**Proteome of lymph node CD8+ T cells from vehicle-treated, CD4+ T cell-depleted HLA-B*57:01 transgenic mice [1-381 of 8398]**

The human class I allele HLA-B*57:01 underlies hypersensitivity to the HIV drug abacavir. The drug sits in the allele's peptide-binding groove, changes which self peptides are presented, and so provokes CD8+ T cell responses. Mice carrying a human-mouse chimeric HLA-B*57:01 transgene were depleted of CD4+ T cells, a step used in this model to let abacavir-reactive CD8+ T cells emerge. These CD8+ T cells were isolated from the lymph nodes of transgenic mice given vehicle instead of abacavir.

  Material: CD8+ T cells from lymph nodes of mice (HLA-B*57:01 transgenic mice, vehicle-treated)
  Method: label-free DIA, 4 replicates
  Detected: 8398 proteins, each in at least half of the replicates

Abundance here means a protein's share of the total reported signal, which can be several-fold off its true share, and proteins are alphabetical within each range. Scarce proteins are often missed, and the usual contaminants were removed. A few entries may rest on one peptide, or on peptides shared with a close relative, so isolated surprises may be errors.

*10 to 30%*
  Histone H4 (H4c1)

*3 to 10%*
  Histone H1.4 (H1-4)
  Histone H2AX (H2ax)
  Histone H3.1 (H3c1/H3c2)
  Histone H2A type 2-A (Hist2h2aa1)

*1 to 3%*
  Actin, cytoplasmic 1 (Actb)
  Elongation factor 1-alpha 1 (Eef1a1)
  Histone H2B type 1-B (H2bc3)
  Ubiquitin-ribosomal protein eS31 fusion protein (Rps27a)

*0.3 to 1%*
  ATP synthase F(1) complex subunit alpha, mitochondrial (Atp5f1a)
  Coronin-1A (Coro1a)
  Glyceraldehyde-3-phosphate dehydrogenase (Gapdh)
  Heterogeneous nuclear ribonucleoproteins A2/B1 (Hnrnpa2b1)
  Heat shock protein HSP 90-beta (Hsp90ab1)
  Plastin-2 (Lcp1)
  Macrophage migration inhibitory factor (Mif)
  Myosin regulatory light chain 12B (Myl12b)
  Peptidyl-prolyl cis-trans isomerase A (Ppia)
  Ras-related C3 botulinum toxin substrate 1 (Rac1)

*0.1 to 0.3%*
  Adenosylhomocysteinase (Ahcy)
  Aldo-keto reductase family 1 member B1 (Akr1b1)
  Acidic leucine-rich nuclear phosphoprotein 32 family member A (Anp32a)
  Acidic leucine-rich nuclear phosphoprotein 32 family member B (Anp32b)
  Annexin A6 (Anxa6)
  Rho GDP-dissociation inhibitor 1 (Arhgdia)
  Rho GDP-dissociation inhibitor 2 (Arhgdib)
  Actin-related protein 2/3 complex subunit 2 (Arpc2)
  Actin-related protein 2/3 complex subunit 4 (Arpc4)
  ATP synthase F(1) complex catalytic subunit beta, mitochondrial (Atp5f1b)
  Barrier-to-autointegration factor (Banf1)
  Calmodulin-1 (Calm1/Calm2/Calm3)
  Adenylyl cyclase-associated protein 1 (Cap1)
  F-actin-capping protein subunit beta (Capzb)
  Cofilin-1 (Cfl1)
  Coactosin-like protein (Cotl1)
  Probable ATP-dependent RNA helicase DDX17 (Ddx17)
  Elongation factor 2 (Eef2)
  Alpha-enolase (Eno1)
  GTPase IMAP family member 4 (Gimap4)
  Histone H1.5 (H1-5)
  Heterogeneous nuclear ribonucleoprotein A3 (Hnrnpa3)
  Heterogeneous nuclear ribonucleoprotein D0 (Hnrnpd)
  Heterogeneous nuclear ribonucleoprotein F (Hnrnpf)
  Heat shock cognate 71 kDa protein (Hspa8)
  10 kDa heat shock protein, mitochondrial (Hspe1)
  L-lactate dehydrogenase A chain (Ldha)
  Lamin-B1 (Lmnb1)
  Core histone macro-H2A.1 (Macroh2a1)
  Malate dehydrogenase, cytoplasmic (Mdh1)
  Malate dehydrogenase, mitochondrial (Mdh2)
  Moesin (Msn)
  Cytochrome c oxidase subunit 2 (Mtco2)
  Myosin-9 (Myh9)
  Myosin light polypeptide 6 (Myl6)
  Nucleolin (Ncl)
  Nucleoside diphosphate kinase A (Nme1)
  Nucleophosmin (Npm1)
  Poly(rC)-binding protein 1 (Pcbp1)
  Profilin-1 (Pfn1)
  Pyruvate kinase PKM (Pkm)
  Peroxiredoxin-1 (Prdx1)
  Proteasome activator complex subunit 1 (Psme1)
  Prothymosin alpha (Ptma)
  Ras-related protein Rab-35 (Rab35)
  Transforming protein RhoA (Rhoa)
  Large ribosomal subunit protein uL1 (Rpl10a)
  Large ribosomal subunit protein uL11 (Rpl12)
  Large ribosomal subunit protein eL13 (Rpl13)
  Large ribosomal subunit protein eL19 (Rpl19)
  Large ribosomal subunit protein eL22 (Rpl22)
  Large ribosomal subunit protein eL27 (Rpl27)
  Large ribosomal subunit protein eL36 (Rpl36)
  Large ribosomal subunit protein uL30 (Rpl7)
  Large ribosomal subunit protein eL8 (Rpl7a)
  Small ribosomal subunit protein uS17 (Rps11)
  Small ribosomal subunit protein uS8 (Rps15a)
  Small ribosomal subunit protein uS13 (Rps18)
  Small ribosomal subunit protein uS10 (Rps20)
  Small ribosomal subunit protein uS3 (Rps3)
  Small ribosomal subunit protein eS1 (Rps3a)
  Small ribosomal subunit protein uS4 (Rps9)
  Protein SET (Set)
  Splicing factor, proline- and glutamine-rich (Sfpq)
  ADP/ATP translocase 2 (Slc25a5)
  Small nuclear ribonucleoprotein Sm D3 (Snrpd3)
  Small nuclear ribonucleoprotein E (Snrpe)
  Superoxide dismutase [Cu-Zn] (Sod1)
  Serine/arginine-rich splicing factor 1 (Srsf1)
  Serine/arginine-rich splicing factor 3 (Srsf3)
  Serine/arginine-rich splicing factor 5 (Srsf5)
  Transgelin-2 (Tagln2)
  Transketolase (Tkt)
  Tropomyosin alpha-3 chain (Tpm3)
  Tubulin alpha-4A chain (Tuba4a)
  Vimentin (Vim)
  14-3-3 protein zeta/delta (Ywhaz)

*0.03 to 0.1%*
  3-ketoacyl-CoA thiolase, mitochondrial (Acaa2)
  Acetyl-CoA acetyltransferase, mitochondrial (Acat1)
  Aconitate hydratase, mitochondrial (Aco2)
  Alpha-actinin-1 (Actn1)
  Alpha-actinin-4 (Actn4)
  Actin-related protein 2 (Actr2)
  Actin-related protein 3 (Actr3)
  Aldehyde dehydrogenase family 16 member A1 (Aldh16a1)
  Fructose-bisphosphate aldolase A (Aldoa)
  Acidic leucine-rich nuclear phosphoprotein 32 family member E (Anp32e)
  Annexin A5 (Anxa5)
  DNA repair nuclease/redox regulator APEX1 (Apex1)
  ADP-ribosylation factor 1 (Arf1)
  PRA1 family protein 3 (Arl6ip5)
  Actin-related protein 2/3 complex subunit 1B (Arpc1b)
  Actin-related protein 2/3 complex subunit 3 (Arpc3)
  Actin-related protein 2/3 complex subunit 5 (Arpc5)
  Bifunctional purine biosynthesis protein ATIC (Atic)
  Sodium/potassium-transporting ATPase subunit alpha-1 (Atp1a1)
  ATP synthase F(1) complex subunit delta, mitochondrial (Atp5f1d)
  ATP synthase F(0) complex subunit e, mitochondrial (Atp5me)
  ATP synthase F(0) complex subunit f, mitochondrial (Atp5mf)
  ATP synthase peripheral stalk subunit OSCP, mitochondrial (Atp5po)
  Beta-2-microglobulin (B2m)
  Complement component 1 Q subcomponent-binding protein, mitochondrial (C1qbp)
  Calreticulin (Calr)
  Calnexin (Canx)
  F-actin-capping protein subunit alpha-1 (Capza1)
  Carbonyl reductase [NADPH] 1 (Cbr1)
  Chromobox protein homolog 3 (Cbx3)
  T-complex protein 1 subunit gamma (Cct3)
  T-complex protein 1 subunit delta (Cct4)
  CUGBP Elav-like family member 2 (Celf2)
  Chloride intracellular channel protein 1 (Clic1)
  Clathrin heavy chain 1 (Cltc)
  Calponin-2 (Cnn2)
  Cytochrome c oxidase subunit 4 isoform 1, mitochondrial (Cox4i1)
  Cytochrome c oxidase subunit 5A, mitochondrial (Cox5a)
  Cytochrome c oxidase subunit 5B, mitochondrial (Cox5b)
  Cytochrome c oxidase subunit 7C, mitochondrial (Cox7c)
  Cleavage and polyadenylation specificity factor subunit 2 (Cpsf2)
  Citrate synthase, mitochondrial (Cs)
  Cytochrome c1, heme protein, mitochondrial (Cyc1)
  Cytochrome c, somatic (Cycs)
  Nucleolar RNA helicase 2 (Ddx21)
  Spliceosome RNA helicase Ddx39b (Ddx39b)
  Probable ATP-dependent RNA helicase DDX5 (Ddx5)
  Protein DEK (Dek)
  ATP-dependent RNA helicase DHX15 (Dhx15)
  H/ACA ribonucleoprotein complex subunit DKC1 (Dkc1)
  Dihydrolipoyl dehydrogenase, mitochondrial (Dld)
  Dihydrolipoyllysine-residue succinyltransferase component of 2-oxoglutarate dehydrogenase complex, mitochondrial (Dlst)
  Protein dpy-30 homolog (Dpy30)
  Dihydropyrimidinase-related protein 2 (Dpysl2)
  Elongation factor 1-beta (Eef1b)
  Elongation factor 1-gamma (Eef1g)
  Eukaryotic initiation factor 4A-III (Eif4a3)
  Eukaryotic translation initiation factor 5A-1 (Eif5a)
  ELAV-like protein 1 (Elavl1)
  Extended synaptotagmin-1 (Esyt1)
  Electron transfer flavoprotein subunit alpha, mitochondrial (Etfa)
  Electron transfer flavoprotein subunit beta (Etfb)
  RNA-binding protein EWS (Ewsr1)
  Ezrin (Ezr)
  rRNA 2'-O-methyltransferase fibrillarin (Fbl)
  Fermitin family homolog 3 (Fermt3)
  Filamin-A (Flna)
  Neutral alpha-glucosidase AB (Ganab)
  H/ACA ribonucleoprotein complex subunit 1 (Gar1)
  Glutamate dehydrogenase 1, mitochondrial (Glud1)
  Guanine nucleotide-binding protein G(i) subunit alpha-2 (Gnai2)
  Guanine nucleotide-binding protein G(i) subunit alpha-3 (Gnai3)
  Aspartate aminotransferase, mitochondrial (Got2)
  Glutathione reductase, mitochondrial (Gsr)
  Histone H1.2 (H1-2)
  Histone H1.3 (H1-3)
  H-2 class I histocompatibility antigen, D-B alpha chain (H2-D1)
  H-2 class I histocompatibility antigen, Q8 alpha chain (H2-Q8)
  Histone H2A.Z (H2az1/H2az2)
  Histone H2B type 2-E (H2bc21)
  Hepatoma-derived growth factor (Hdgf)
  E3 ubiquitin-protein ligase HECTD3 (Hectd3)
  Adenosine 5'-monophosphoramidase HINT1 (Hint1)
  High mobility group protein B2 (Hmgb2)
  Heterogeneous nuclear ribonucleoprotein A0 (Hnrnpa0)
  Heterogeneous nuclear ribonucleoprotein A/B (Hnrnpab)
  Heterogeneous nuclear ribonucleoproteins C1/C2 (Hnrnpc)
  Heterogeneous nuclear ribonucleoprotein K (Hnrnpk)
  Heterogeneous nuclear ribonucleoprotein L (Hnrnpl)
  Heterogeneous nuclear ribonucleoprotein M (Hnrnpm)
  Heterogeneous nuclear ribonucleoprotein U (Hnrnpu)
  Heterogeneous nuclear ribonucleoprotein U-like protein 2 (Hnrnpul2)
  Heat shock protein HSP 90-alpha (Hsp90aa1)
  Endoplasmin (Hsp90b1)
  Endoplasmic reticulum chaperone BiP (Hspa5)
  Stress-70 protein, mitochondrial (Hspa9)
  60 kDa heat shock protein, mitochondrial (Hspd1)
  Pro-interleukin-16 (Il16)
  Ras GTPase-activating-like protein IQGAP1 (Iqgap1)
  Far upstream element-binding protein 2 (Khsrp)
  Importin subunit beta-1 (Kpnb1)
  LIM and SH3 domain protein 1 (Lasp1)
  Delta(14)-sterol reductase LBR (Lbr)
  Galectin-1 (Lgals1)
  U6 snRNA-associated Sm-like protein LSm3 (Lsm3)
  Lymphocyte-specific protein 1 (Lsp1)
  Leukotriene A-4 hydrolase (Lta4h)
  Meiosis-specific nuclear structural protein 1 (Mns1)
  Cytochrome c oxidase subunit NDUFA4 (Ndufa4)
  Na(+)/H(+) exchange regulatory cofactor NHE-RF1 (Nherf1)
  H/ACA ribonucleoprotein complex subunit 2 (Nhp2)
  Nucleoside diphosphate kinase B (Nme2)
  Non-POU domain-containing octamer-binding protein (Nono)
  Nucleolar protein 56 (Nop56)
  Nucleoplasmin-3 (Npm3)
  5'(3')-deoxyribonucleotidase, cytosolic type (Nt5c)
  Protein disulfide-isomerase (P4hb)
  Polyadenylate-binding protein 1 (Pabpc1)
  Poly(rC)-binding protein 3 (Pcbp3)
  Protein disulfide-isomerase A3 (Pdia3)
  Phosphatidylethanolamine-binding protein 1 (Pebp1)
  Phosphoglycerate mutase 1 (Pgam1)
  Phosphoglycerate kinase 1 (Pgk1)
  Prohibitin 1 (Phb1)
  Peptidyl-prolyl cis-trans isomerase B (Ppib)
  Serine/threonine-protein phosphatase 2A 65 kDa regulatory subunit A alpha isoform (Ppp2r1a)
  Peroxiredoxin-2 (Prdx2)
  Thioredoxin-dependent peroxide reductase, mitochondrial (Prdx3)
  Peroxiredoxin-5, mitochondrial (Prdx5)
  Peroxiredoxin-6 (Prdx6)
  cAMP-dependent protein kinase type I-alpha regulatory subunit (Prkar1a)
  Proteasome subunit alpha type-1 (Psma1)
  Proteasome subunit alpha type-3 (Psma3)
  Proteasome subunit alpha type-4 (Psma4)
  Proteasome subunit alpha type-6 (Psma6)
  Proteasome subunit beta type-1 (Psmb1)
  Proteasome subunit beta type-8 (Psmb8)
  Proteasome activator complex subunit 2 (Psme2)
  Polypyrimidine tract-binding protein 1 (Ptbp1)
  Polypyrimidine tract-binding protein 2 (Ptbp2)
  Polypyrimidine tract-binding protein 3 (Ptbp3)
  Tyrosine-protein phosphatase non-receptor type 6 (Ptpn6)
  Receptor-type tyrosine-protein phosphatase C (Ptprc)
  Protein tyrosine phosphatase receptor type C-associated protein (Ptprcap)
  Pyrin and HIN domain-containing protein 1 (Pyhin1)
  Ras-related protein Rab-5C (Rab5c)
  Small ribosomal subunit protein RACK1 (Rack1)
  GTP-binding nuclear protein Ran (Ran)
  Ran-specific GTPase-activating protein (Ranbp1)
  Ras-related protein Rap-1A (Rap1a)
  RNA-binding protein 39 (Rbm39)
  RNA binding motif protein, X-linked-like-1 (Rbmxl1)
  Protein RCC2 (Rcc2)
  Large ribosomal subunit protein uL5 (Rpl11)
  Large ribosomal subunit protein uL13 (Rpl13a)
  Large ribosomal subunit protein eL14 (Rpl14)
  Large ribosomal subunit protein eL15 (Rpl15)
  Large ribosomal subunit protein eL18 (Rpl18)
  Large ribosomal subunit protein eL21 (Rpl21)
  Large ribosomal subunit protein uL14 (Rpl23)
  Large ribosomal subunit protein eL24 (Rpl24)
  Large ribosomal subunit protein uL15 (Rpl27a)
  Large ribosomal subunit protein uL3 (Rpl3)
  Large ribosomal subunit protein eL30 (Rpl30)
  Large ribosomal subunit protein eL31 (Rpl31)
  Large ribosomal subunit protein eL33 (Rpl35a)
  Large ribosomal subunit protein eL38 (Rpl38)
  Large ribosomal subunit protein uL4 (Rpl4)
  Large ribosomal subunit protein uL18 (Rpl5)
  Large ribosomal subunit protein eL6 (Rpl6)
  Large ribosomal subunit protein uL2 (Rpl8)
  Large ribosomal subunit protein uL6 (Rpl9)
  Large ribosomal subunit protein uL10 (Rplp0)
  Small ribosomal subunit protein eS10 (Rps10)
  Small ribosomal subunit protein uS15 (Rps13)
  Small ribosomal subunit protein uS11 (Rps14)
  Small ribosomal subunit protein uS9 (Rps16)
  Small ribosomal subunit protein eS19 (Rps19)
  Small ribosomal subunit protein uS5 (Rps2)
  Small ribosomal subunit protein eS27-like (Rps27l)
  Small ribosomal subunit protein eS4 (Rps4x)
  Small ribosomal subunit protein uS7 (Rps5)
  Small ribosomal subunit protein eS7 (Rps7)
  Small ribosomal subunit protein eS8 (Rps8)
  Small ribosomal subunit protein uS2 (Rpsa)
  Protein S100-A11 (S100a11)
  Deoxynucleoside triphosphate triphosphohydrolase SAMHD1 (Samhd1)
  Histone deacetylase complex subunit SAP18 (Sap18)
  Succinate dehydrogenase [ubiquinone] flavoprotein subunit, mitochondrial (Sdha)
  Septin-7 (Septin7)
  SERPINE1 mRNA-binding protein 1 (Serbp1)
  Splicing factor 1 (Sf1)
  Splicing factor 3B subunit 2 (Sf3b2)
  Sideroflexin-3 (Sfxn3)
  Serine hydroxymethyltransferase, mitochondrial (Shmt2)
  Mitochondrial 2-oxoglutarate/malate carrier protein (Slc25a11)
  Solute carrier family 25 member 3 (Slc25a3)
  Sodium/hydrogen exchanger 8 (Slc9a8)
  U1 small nuclear ribonucleoprotein 70 kDa (Snrnp70)
  Small nuclear ribonucleoprotein-associated protein B (Snrpb)
  Small nuclear ribonucleoprotein Sm D2 (Snrpd2)
  Small nuclear ribonucleoprotein F (Snrpf)
  Nuclear autoantigen Sp-100 (Sp100)
  Sp110 nuclear body protein (Sp110)
  Spectrin alpha chain, non-erythrocytic 1 (Sptan1)
  Sorcin (Sri)
  Serine/arginine-rich splicing factor 2 (Srsf2)
  Serine/arginine-rich splicing factor 7 (Srsf7)
  Lupus La protein homolog (Ssb)
  Signal transducer and activator of transcription 1 (Stat1)
  Stress-induced-phosphoprotein 1 (Stip1)
  Activated RNA polymerase II transcriptional coactivator p15 (Sub1)
  Heterogeneous nuclear ribonucleoprotein Q (Syncrip)
  Transaldolase (Taldo1)
  TAR DNA-binding protein 43 (Tardbp)
  Tubulin-specific chaperone A (Tbca)
  T-complex protein 1 subunit alpha (Tcp1)
  THUMP domain-containing protein 1 (Thumpd1)
  Thy-1 membrane glycoprotein (Thy1)
  Talin-1 (Tln1)
  Lamina-associated polypeptide 2, isoforms alpha/zeta (Tmpo)
  Triosephosphate isomerase (Tpi1)
  Tropomyosin alpha-1 chain (Tpm1)
  Transformer-2 protein homolog beta (Tra2b)
  Transcription intermediary factor 1-beta (Trim28)
  Tubulin beta-4B chain (Tubb4b)
  Tubulin beta-5 chain (Tubb5)
  Elongation factor Tu, mitochondrial (Tufm)
  Twinfilin-2 (Twf2)
  Thioredoxin (Txn)
  Splicing factor U2AF 65 kDa subunit (U2af2)
  Ubiquitin-like modifier-activating enzyme 1 (Uba1)
  SUMO-conjugating enzyme UBC9 (Ube2i)
  Ubiquitin-conjugating enzyme E2 N (Ube2n)
  Ubiquitin-conjugating enzyme E2 variant 1 (Ube2v1)
  Cytochrome b-c1 complex subunit 1, mitochondrial (Uqcrc1)
  Cytochrome b-c1 complex subunit 2, mitochondrial (Uqcrc2)
  Cytochrome b-c1 complex subunit Rieske, mitochondrial (Uqcrfs1)
  Cytochrome b-c1 complex subunit 8 (Uqcrq)
  Transitional endoplasmic reticulum ATPase (Vcp)
  Non-selective voltage-gated ion channel VDAC2 (Vdac2)
  WD repeat-containing protein 1 (Wdr1)
  14-3-3 protein beta/alpha (Ywhab)
  14-3-3 protein eta (Ywhah)
  14-3-3 protein theta (Ywhaq)

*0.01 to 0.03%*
  Adenosine kinase (Adk)
  Adenylate kinase 2, mitochondrial (Ak2)
  ATP synthase peripheral stalk subunit F6, mitochondrial (Atp5pf)
  Bridging integrator 2 (Bin2)
  F-actin-capping protein subunit alpha-2 (Capza2)
  Chromobox protein homolog 1 (Cbx1)
  T-complex protein 1 subunit beta (Cct2)
  T-complex protein 1 subunit theta (Cct8)
  T-cell surface glycoprotein CD8 beta chain (Cd8b)
  CCHC-type zinc finger nucleic acid binding protein (Cnbp)
  Mast cell carboxypeptidase A (Cpa3)
  Deoxyguanosine kinase, mitochondrial (Dguok)
  RNA-binding protein FUS (Fus)
  Glucose-6-phosphate isomerase (Gpi)
  Trifunctional enzyme subunit alpha, mitochondrial (Hadha)
  Trifunctional enzyme subunit beta, mitochondrial (Hadhb)
  L-lactate dehydrogenase B chain (Ldhb)
  Protein mago nashi homolog (Magoh/Magohb)
  Monofunctional C1-tetrahydrofolate synthase, mitochondrial (Mthfd1l)
  Unconventional myosin-Ig (Myo1g)
  NADH dehydrogenase [ubiquinone] 1 subunit C2 (Ndufc2)
  Nucleolar protein 58 (Nop58)
  Parkinson disease protein 7 homolog (Park7)
  Pyruvate dehydrogenase E1 component subunit alpha, somatic form, mitochondrial (Pdha1)
  Pyruvate dehydrogenase E1 component subunit beta, mitochondrial (Pdhb)
  D-3-phosphoglycerate dehydrogenase (Phgdh)
  Proteasome subunit beta type-4 (Psmb4)
  26S proteasome regulatory subunit 4 (Psmc1)
  Histone-binding protein RBBP4 (Rbbp4)
  Histone-binding protein RBBP7 (Rbbp7)
  Large ribosomal subunit protein eL20 (Rpl18a)
  Large ribosomal subunit protein eL32 (Rpl32)
  Small ribosomal subunit protein eS21 (Rps21)
  Small ribosomal subunit protein eS25 (Rps25)
  Septin-1 (Septin1)
  Septin-9 (Septin9)
  Splicing factor 3B subunit 3 (Sf3b3)
  SH3 domain-containing kinase-binding protein 1 (Sh3kbp1)
  Protein-lysine N-trimethyltransferase SMYD5 (Smyd5)
  Cytochrome b-c1 complex subunit 7 (Uqcrb)

Core histones and linker histone H1 lead the list, as expected for small resting lymphocytes with a large nucleus and little cytoplasm. Leukocyte cytoskeletal proteins such as coronin-1A, plastin-2 and coactosin-like protein rank high alongside glycolytic enzymes and ribosomal proteins.